**SCO4878, Glycosyltransferase, Streptomyces coelicolor**

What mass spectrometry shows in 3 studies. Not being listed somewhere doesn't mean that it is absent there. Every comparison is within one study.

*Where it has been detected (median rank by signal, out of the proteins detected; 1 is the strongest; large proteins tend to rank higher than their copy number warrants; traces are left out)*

  cultured cells: rank 940 of 1900 (2 studies, 910 to 960)

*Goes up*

  mycelium of Streptomyces coelicolor M1152 from batch fermentations | 65 h vs 33 h after inoculation (after vs before phosphate depletion) | 3.1× (n=3)

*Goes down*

  Streptomyces coelicolor colonies grown on SFM agar | strain 2H1I vs wild type | 2.4× (n=3)
  Streptomyces coelicolor colonies grown on SFM agar | strain 9H1A vs wild type | 2.2× (n=3)